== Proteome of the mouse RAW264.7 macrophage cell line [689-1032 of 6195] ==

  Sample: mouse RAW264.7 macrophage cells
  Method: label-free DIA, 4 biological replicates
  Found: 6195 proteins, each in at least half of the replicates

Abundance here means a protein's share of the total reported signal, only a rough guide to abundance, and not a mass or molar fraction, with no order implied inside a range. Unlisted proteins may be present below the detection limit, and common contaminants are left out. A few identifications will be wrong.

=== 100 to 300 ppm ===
  Aacs (Acetoacetyl-CoA synthetase)
  Abce1 (ATP-binding cassette sub-family E member 1)
  Abcf2 (ATP-binding cassette sub-family F member 2)
  Abi1 (Abl interactor 1)
  Acaa2 (3-ketoacyl-CoA thiolase, mitochondrial)
  Acadm (Medium-chain specific acyl-CoA dehydrogenase, mitochondrial)
  Acin1 (Apoptotic chromatin condensation inducer in the nucleus)
  Acly (ATP-citrate synthase)
  Ada (Adenosine deaminase)
  Adi1 (Acireductone dioxygenase)
  Adss1 (Adenylosuccinate synthetase isozyme 1)
  Aimp2 (Aminoacyl tRNA synthase complex-interacting multifunctional protein 2)
  Akr1b7/Akr1b8 (Aldo-keto reductase family 1 member B7)
  Akr1b8 (Aldose reductase-related protein 2)
  Aldh16a1 (Aldehyde dehydrogenase family 16 member A1)
  Alyref (THO complex subunit 4)
  Amdhd2 (N-acetylglucosamine-6-phosphate deacetylase)
  Ampd2 (AMP deaminase 2)
  Anxa7 (Annexin A7)
  Ap2b1 (AP-2 complex subunit beta)
  Apbb1ip (Amyloid beta A4 precursor protein-binding family B member 1-interacting protein)
  Arcn1 (Coatomer subunit delta)
  Arhgef1 (Rho guanine nucleotide exchange factor 1)
  Arhgef2 (Rho guanine nucleotide exchange factor 2)
  Arl6ip5 (PRA1 family protein 3)
  Arpp19 (cAMP-regulated phosphoprotein 19)
  Atg7 (Ubiquitin-like modifier-activating enzyme ATG7)
  Atp1a3 (Sodium/potassium-transporting ATPase subunit alpha-3)
  Atp6v0d1 (V-type proton ATPase subunit d 1)
  Atp6v1c1 (V-type proton ATPase subunit C 1)
  Atp6v1h (V-type proton ATPase subunit H)
  Atxn2l (Ataxin-2-like protein)
  Basp1 (Brain acid soluble protein 1)
  Bax (Apoptosis regulator BAX)
  Bcap31 (B-cell receptor-associated protein 31)
  Bcat2 (Branched-chain-amino-acid aminotransferase, mitochondrial)
  Bin2 (Bridging integrator 2)
  Blvrb (Flavin reductase (NADPH))
  Bola1 (BolA-like protein 1)
  Bop1 (Ribosome biogenesis protein BOP1)
  Bub3 (Mitotic checkpoint protein BUB3)
  Bzw1 (eIF5-mimic protein 2)
  C1qbp (Complement component 1 Q subcomponent-binding protein, mitochondrial)
  Calu (Calumenin)
  Cand1 (Cullin-associated NEDD8-dissociated protein 1)
  Capn2 (Calpain-2 catalytic subunit)
  Capza1 (F-actin-capping protein subunit alpha-1)
  Casp3 (Caspase-3)
  Cbfb (Core-binding factor subunit beta)
  Cbr1 (Carbonyl reductase [NADPH] 1)
  Cbx3 (Chromobox protein homolog 3)
  Cd14 (Monocyte differentiation antigen CD14)
  Cdc5l (Cell division cycle 5-like protein)
  Chchd3 (MICOS complex subunit Mic19)
  Chd4 (Chromodomain-helicase-DNA-binding protein 4)
  Chd5/Chd4 (Chromodomain-helicase-DNA-binding protein 5)
  Cisd2 (CDGSH iron-sulfur domain-containing protein 2)
  Clns1a (Methylosome subunit pICln)
  Cnpy2 (Protein canopy homolog 2)
  Colgalt1 (Procollagen galactosyltransferase 1)
  Comt (Catechol O-methyltransferase)
  Copb2 (Coatomer subunit beta')
  Copz1 (Coatomer subunit zeta-1)
  Coro1b (Coronin-1B)
  Cpsf6 (Cleavage and polyadenylation specificity factor subunit 6)
  Cse1l (Exportin-2)
  Csk (Tyrosine-protein kinase CSK)
  Csnk2a1 (Casein kinase II subunit alpha)
  Ctps1 (CTP synthase 1)
  Cwc15 (Spliceosome-associated protein CWC15 homolog)
  Cyb5a (Cytochrome b5)
  Cyb5r3 (NADH-cytochrome b5 reductase 3)
  Cyfip2/Cyfip1 (Cytoplasmic FMR1-interacting protein 2)
  Dbt (Lipoamide acyltransferase component of branched-chain alpha-keto acid dehydrogenase complex, mitochondrial)
  Ddt (D-dopachrome decarboxylase)
  Ddx1 (ATP-dependent RNA helicase DDX1)
  Ddx17 (Probable ATP-dependent RNA helicase DDX17)
  Denr (Density-regulated protein)
  Dhfr (Dihydrofolate reductase)
  Dkc1 (H/ACA ribonucleoprotein complex subunit DKC1)
  Dnajb11 (DnaJ homolog subfamily B member 11)
  Dnajc7 (DnaJ homolog subfamily C member 7)
  Dnajc8 (DnaJ homolog subfamily C member 8)
  Dnmt1 (DNA (cytosine-5)-methyltransferase 1)
  Dync1h1 (Cytoplasmic dynein 1 heavy chain 1)
  Dync1i2 (Cytoplasmic dynein 1 intermediate chain 2)
  Dync1li1 (Cytoplasmic dynein 1 light intermediate chain 1)
  Edf1 (Endothelial differentiation-related factor 1)
  Eftud2 (116 kDa U5 small nuclear ribonucleoprotein component)
  Ehd1 (EH domain-containing protein 1)
  Eif3d (Eukaryotic translation initiation factor 3 subunit D)
  Eif3g (Eukaryotic translation initiation factor 3 subunit G)
  Eif3l (Eukaryotic translation initiation factor 3 subunit L)
  Eif5 (Eukaryotic translation initiation factor 5)
  Eif5b (Eukaryotic translation initiation factor 5B)
  Eloc (Elongin-C)
  Ero1a (ERO1-like protein alpha)
  Etf1 (Eukaryotic peptide chain release factor subunit 1)
  Ezr (Ezrin)
  Fam162a (Protein FAM162A)
  Farsa (Phenylalanine--tRNA ligase alpha subunit)
  Farsb (Phenylalanine--tRNA ligase beta subunit)
  Fhl3 (Four and a half LIM domains protein 3)
  Fmnl1 (Formin-like protein 1)
  Fubp1 (Far upstream element-binding protein 1)
  Galk1 (Galactokinase)
  Galnt7 (N-acetylgalactosaminyltransferase 7)
  Gart (Trifunctional purine biosynthetic protein adenosine-3)
  Gatd3 (Glutamine amidotransferase-like class 1 domain-containing protein 3, mitochondrial)
  Ghitm (Growth hormone-inducible transmembrane protein)
  Glg1 (Golgi apparatus protein 1)
  Glo1 (Lactoylglutathione lyase)
  Glod4 (Glyoxalase domain-containing protein 4)
  Gls (Glutaminase kidney isoform, mitochondrial)
  Gmps (GMP synthase [glutamine-hydrolyzing])
  Gnai3 (Guanine nucleotide-binding protein G(i) subunit alpha-3)
  Grpel1 (GrpE protein homolog 1, mitochondrial)
  Gsdmd (Gasdermin-D)
  Gstm1 (Glutathione S-transferase Mu 1)
  H2-K1 (H-2 class I histocompatibility antigen, K-D alpha chain)
  Hadha (Trifunctional enzyme subunit alpha, mitochondrial)
  Hck (Tyrosine-protein kinase HCK)
  Hk3 (Hexokinase-3)
  Hm13 (Signal peptide peptidase)
  Hnrnpul2 (Heterogeneous nuclear ribonucleoprotein U-like protein 2)
  Hsd17b10 (3-hydroxyacyl-CoA dehydrogenase type-2)
  Hsd17b12 (Very-long-chain 3-oxoacyl-CoA reductase)
  Hsd17b4 (Peroxisomal multifunctional enzyme type 2)
  Igf2r (Cation-independent mannose-6-phosphate receptor)
  Impa1 (Inositol monophosphatase 1)
  Inpp5d (Phosphatidylinositol 3,4,5-trisphosphate 5-phosphatase 1)
  Ipo7 (Importin-7)
  Isoc1 (Isochorismatase domain-containing protein 1)
  Itga4 (Integrin alpha-4)
  Itgam (Integrin alpha-M)
  Jpt1 (Jupiter microtubule associated homolog 1)
  Kars1 (Lysine--tRNA ligase)
  Khdrbs1 (KH domain-containing, RNA-binding, signal transduction-associated protein 1)
  Kif5b (Kinesin-1 heavy chain)
  Klc2 (Kinesin light chain 2)
  Larp1 (La-related protein 1)
  Lman2 (Vesicular integral-membrane protein VIP36)
  Lpxn (Leupaxin)
  Lrpprc (Leucine-rich PPR motif-containing protein, mitochondrial)
  Lrrc47 (Leucine-rich repeat-containing protein 47)
  Lsm4 (U6 snRNA-associated Sm-like protein LSm4)
  Lsp1 (Lymphocyte-specific protein 1)
  Luc7l (Putative RNA-binding protein Luc7-like 1)
  Lypla2 (Acyl-protein thioesterase 2)
  Magoh (Protein mago nashi homolog)
  Manf (Mesencephalic astrocyte-derived neurotrophic factor)
  Map2k1 (Dual specificity mitogen-activated protein kinase kinase 1)
  Mapk1 (Mitogen-activated protein kinase 1)
  Mapre1 (Microtubule-associated protein RP/EB family member 1)
  Mat2a (S-adenosylmethionine synthase isoform type-2)
  Mcm2 (DNA replication licensing factor MCM2)
  Mcm4 (DNA replication licensing factor MCM4)
  Mcm6 (DNA replication licensing factor MCM6)
  Mcts1 (Malignant T-cell-amplified sequence 1)
  Metap2 (Methionine aminopeptidase 2)
  Mri1 (Methylthioribose-1-phosphate isomerase)
  Mrps34 (Small ribosomal subunit protein mS34)
  Mrps6 (Small ribosomal subunit protein bS6m)
  Msr1 (Macrophage scavenger receptor types I and II)
  Mta2 (Metastasis-associated protein MTA2)
  Mtap (S-methyl-5'-thioadenosine phosphorylase)
  Mtarc2 (Mitochondrial amidoxime reducing component 2)
  Mthfd2 (Bifunctional methylenetetrahydrofolate dehydrogenase/cyclohydrolase, mitochondrial)
  Myef2 (Myelin expression factor 2)
  Myg1 (MYG1 exonuclease)
  Myh11/Myh9 (Myosin-11)
  Myl6 (Myosin light polypeptide 6)
  Myof (Myoferlin)
  Nans (N-acetylneuraminate-9-phosphate synthase)
  Nap1l4 (Nucleosome assembly protein 1-like 4)
  Nat10 (RNA cytidine acetyltransferase)
  Ncf2 (Neutrophil cytosol factor 2)
  Ncln (BOS complex subunit NCLN)
  Ndrg2 (Protein NDRG2)
  Ndufb10 (NADH dehydrogenase [ubiquinone] 1 beta subcomplex subunit 10)
  Ndufb11 (NADH dehydrogenase [ubiquinone] 1 beta subcomplex subunit 11, mitochondrial)
  Ndufc2 (NADH dehydrogenase [ubiquinone] 1 subunit C2)
  Ndufs3 (NADH dehydrogenase [ubiquinone] iron-sulfur protein 3, mitochondrial)
  Ndufv1 (NADH dehydrogenase [ubiquinone] flavoprotein 1, mitochondrial)
  Niban2 (Protein Niban 2)
  Nmt1 (Glycylpeptide N-tetradecanoyltransferase 1)
  Nop16 (Nucleolar protein 16)
  Nop2 (28S rRNA (cytosine-C(5))-methyltransferase)
  Nop56 (Nucleolar protein 56)
  Npc2 (NPC intracellular cholesterol transporter 2)
  Nrdc (Nardilysin)
  Nsun2 (RNA cytosine C(5)-methyltransferase NSUN2)
  Nt5c (5'(3')-deoxyribonucleotidase, cytosolic type)
  Nucks1 (Nuclear ubiquitous casein and cyclin-dependent kinase substrate 1)
  Nudcd2 (NudC domain-containing protein 2)
  Nudcd3 (NudC domain-containing protein 3)
  Numa1 (Nuclear mitotic apparatus protein 1)
  Nutf2 (Nuclear transport factor 2)
  Ola1 (Obg-like ATPase 1)
  Osbpl8 (Oxysterol-binding protein-related protein 8)
  P10404 (MLV-related proviral Env polyprotein)
  P4ha1 (Prolyl 4-hydroxylase subunit alpha-1)
  Pafah1b2 (Platelet-activating factor acetylhydrolase IB subunit alpha2)
  Paics (Bifunctional phosphoribosylaminoimidazole carboxylase/phosphoribosylaminoimidazole succinocarboxamide synthetase)
  Pak2 (Serine/threonine-protein kinase PAK 2)
  Pdap1 (28 kDa heat- and acid-stable phosphoprotein)
  Pdcd6ip (Programmed cell death 6-interacting protein)
  Pepd (Xaa-Pro dipeptidase)
  Pes1 (Pescadillo homolog)
  Pfas (Phosphoribosylformylglycinamidine synthase)
  Pfkl (ATP-dependent 6-phosphofructokinase, liver type)
  Pgrmc1 (Membrane-associated progesterone receptor component 1)
  Phf5a (PHD finger-like domain-containing protein 5A)
  Pin1 (Peptidyl-prolyl cis-trans isomerase NIMA-interacting 1)
  Pip4k2a (Phosphatidylinositol 5-phosphate 4-kinase type-2 alpha)
  Pla2g4a (Cytosolic phospholipase A2)
  Pld4 (5'-3' exonuclease PLD4)
  Plekho2 (Pleckstrin homology domain-containing family O member 2)
  Plod3 (Multifunctional procollagen lysine hydroxylase and glycosyltransferase LH3)
  Plpbp (Pyridoxal phosphate homeostasis protein)
  Polr2e (DNA-directed RNA polymerases I, II, and III subunit RPABC1)
  Pon3 (Serum paraoxonase/lactonase 3)
  Ppm1g (Protein phosphatase 1G)
  Ppp1cb (Serine/threonine-protein phosphatase PP1-beta catalytic subunit)
  Ppp1cc (Serine/threonine-protein phosphatase PP1-gamma catalytic subunit)
  Ppp1r14b (Protein phosphatase 1 regulatory subunit 14B)
  Pqbp1 (Polyglutamine-binding protein 1)
  Prdx4 (Peroxiredoxin-4)
  Prep (Prolyl endopeptidase)
  Prkar1a (cAMP-dependent protein kinase type I-alpha regulatory subunit)
  Prpf31 (U4/U6 small nuclear ribonucleoprotein Prp31)
  Prpf8 (Pre-mRNA-processing-splicing factor 8)
  Prps2/Prps1 (Ribose-phosphate pyrophosphokinase 2)
  Prrc2c (Protein PRRC2C)
  Psip1 (PC4 and SFRS1-interacting protein)
  Psmb10 (Proteasome subunit beta type-10)
  Psmb3 (Proteasome subunit beta type-3)
  Psmc5 (26S proteasome regulatory subunit 8)
  Psmd1 (26S proteasome non-ATPase regulatory subunit 1)
  Psmd12 (26S proteasome non-ATPase regulatory subunit 12)
  Psmd13 (26S proteasome non-ATPase regulatory subunit 13)
  Psmd14 (26S proteasome non-ATPase regulatory subunit 14)
  Psmd2 (26S proteasome non-ATPase regulatory subunit 2)
  Psmd3 (26S proteasome non-ATPase regulatory subunit 3)
  Psmd4 (26S proteasome non-ATPase regulatory subunit 4)
  Psmd8 (26S proteasome non-ATPase regulatory subunit 8)
  Psme3 (Proteasome activator complex subunit 3)
  Ptbp3 (Polypyrimidine tract-binding protein 3)
  Puf60 (Poly(U)-binding-splicing factor PUF60)
  Pycr2 (Pyrroline-5-carboxylate reductase 2)
  Qars1 (Glutamine--tRNA ligase)
  Qdpr (Dihydropteridine reductase)
  Rab18 (Ras-related protein Rab-18)
  Rab1a (Ras-related protein Rab-1A)
  Rab21 (Ras-related protein Rab-21)
  Rab32 (Ras-related protein Rab-32)
  Rab5b (Ras-related protein Rab-5B)
  Rab8b (Ras-related protein Rab-8B)
  Rbbp7 (Histone-binding protein RBBP7)
  Rbm25 (RNA-binding protein 25)
  Rhog (Rho-related GTP-binding protein RhoG)
  Ripk3 (Receptor-interacting serine/threonine-protein kinase 3)
  Rnpep (Aminopeptidase B)
  Rpf2 (Ribosome production factor 2 homolog)
  Rpl22l1 (Ribosomal protein eL22-like 1)
  RTRAF (RNA transcription, translation and transport factor protein)
  S100a11 (Protein S100-A11)
  Safb (Scaffold attachment factor B1)
  Samhd1 (Deoxynucleoside triphosphate triphosphohydrolase SAMHD1)
  Scamp3 (Secretory carrier-associated membrane protein 3)
  Sec11a (Signal peptidase complex catalytic subunit SEC11A)
  Sec31a (Protein transport protein Sec31A)
  Sec61a1/Sec61a2 (Protein transport protein Sec61 subunit alpha isoform 1)
  Septin2 (Septin-2)
  Sf3a3 (Splicing factor 3A subunit 3)
  Sf3b1 (Splicing factor 3B subunit 1)
  Sf3b3 (Splicing factor 3B subunit 3)
  Sfxn1 (Sideroflexin-1)
  Slc16a3 (Monocarboxylate transporter 4)
  Slc1a5 (Neutral amino acid transporter B(0))
  Slc25a11 (Mitochondrial 2-oxoglutarate/malate carrier protein)
  Slk (STE20-like serine/threonine-protein kinase)
  Smarca5 (SWI/SNF-related matrix-associated actin-dependent regulator of chromatin subfamily A member 5)
  Snrnp200 (U5 small nuclear ribonucleoprotein 200 kDa helicase)
  Snrnp70 (U1 small nuclear ribonucleoprotein 70 kDa)
  Snrpa (U1 small nuclear ribonucleoprotein A)
  Snrpd3 (Small nuclear ribonucleoprotein Sm D3)
  Snrpf (Small nuclear ribonucleoprotein F)
  Snw1 (SNW domain-containing protein 1)
  Snx1 (Sorting nexin-1)
  Snx12 (Sorting nexin-12)
  Snx5 (Sorting nexin-5)
  Soat1 (Sterol O-acyltransferase 1)
  Spcs3 (Signal peptidase complex subunit 3)
  Sqstm1 (Sequestosome-1)
  Sri (Sorcin)
  Srrm1 (Serine/arginine repetitive matrix protein 1)
  Srrm2 (Serine/arginine repetitive matrix protein 2)
  Srsf10 (Serine/arginine-rich splicing factor 10)
  Srsf9 (Serine/arginine-rich splicing factor 9)
  Ssbp1 (Single-stranded DNA-binding protein, mitochondrial)
  Stoml2 (Stomatin-like protein 2, mitochondrial)
  Strap (Serine-threonine kinase receptor-associated protein)
  Stt3a (Dolichyl-diphosphooligosaccharide--protein glycosyltransferase subunit STT3A)
  Stx7 (Syntaxin-7)
  Sub1 (Activated RNA polymerase II transcriptional coactivator p15)
  Sucla2 (Succinate--CoA ligase [ADP-forming] subunit beta, mitochondrial)
  Suclg2 (Succinate--CoA ligase [GDP-forming] subunit beta, mitochondrial)
  Sumo1 (Small ubiquitin-related modifier 1)
  Surf4 (Surfeit locus protein 4)
  Tapbp (Tapasin)
  Tbc1d8b (TBC1 domain family member 8B)
  Tbcb (Tubulin-folding cofactor B)
  Tcea1 (Transcription elongation factor A protein 1)
  Tcerg1 (Transcription elongation regulator 1)
  Thrap3 (Thyroid hormone receptor-associated protein 3)
  Timm50 (Mitochondrial import inner membrane translocase subunit TIM50)
  Tmco1 (Calcium load-activated calcium channel)
  Top1 (DNA topoisomerase 1)
  Tor1aip1 (Torsin-1A-interacting protein 1)
  Twf2 (Twinfilin-2)
  Txndc12 (Thioredoxin domain-containing protein 12)
  Txndc17 (Thioredoxin domain-containing protein 17)
  Txndc5 (Thioredoxin domain-containing protein 5)
  Txnrd1 (Thioredoxin reductase 1, cytoplasmic)
  U2af2 (Splicing factor U2AF 65 kDa subunit)
  Ube2k (Ubiquitin-conjugating enzyme E2 K)
  Ubtf (Nucleolar transcription factor 1)
  Ubxn1 (UBX domain-containing protein 1)
  Uchl5 (Ubiquitin carboxyl-terminal hydrolase isozyme L5)
  Uggt1 (UDP-glucose:glycoprotein glucosyltransferase 1)
  Ugt1a9/Ugt1a1/Ugt1a6/… (UDP-glucuronosyltransferase 1A9)
  Upf1 (Regulator of nonsense transcripts 1)
  Uqcrb (Cytochrome b-c1 complex subunit 7)
  Uqcrfs1 (Cytochrome b-c1 complex subunit Rieske, mitochondrial)
  Usp39 (Ubiquitin carboxyl-terminal hydrolase 39)
  Vamp8 (Vesicle-associated membrane protein 8)
  Vps26a (Vacuolar protein sorting-associated protein 26A)
  Was (Actin nucleation-promoting factor WAS)
  Wasf2 (Actin-binding protein WASF2)
  Xpnpep1 (Xaa-Pro aminopeptidase 1)
  Xpo1 (Exportin-1)
  Xrn2 (5'-3' exoribonuclease 2)
  Ybx3 (Y-box-binding protein 3)